Title: Os01g0916400 protein (Os01g0916400) in Oryza sativa [A0A8J8Y8E3]

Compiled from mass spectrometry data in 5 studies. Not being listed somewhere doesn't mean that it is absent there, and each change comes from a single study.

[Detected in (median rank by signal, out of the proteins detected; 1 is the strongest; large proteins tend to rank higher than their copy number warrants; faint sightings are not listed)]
- seed — rank 280 of 6000 (1 study)
- leaf — rank 810 of 7700 (2 studies, 580 to 1000)
- seedling — rank 720 of 4200 (1 study)
- cultured cells — rank 540 of 1900 (1 study)

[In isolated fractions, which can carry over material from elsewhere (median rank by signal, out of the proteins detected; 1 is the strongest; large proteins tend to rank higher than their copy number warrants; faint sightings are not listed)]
- mature grain, starch granules — rank 290 of 1200 (1 study)

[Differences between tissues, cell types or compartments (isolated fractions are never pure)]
- Oryza sativa; seed vs leaf: 2.9x higher (n=3)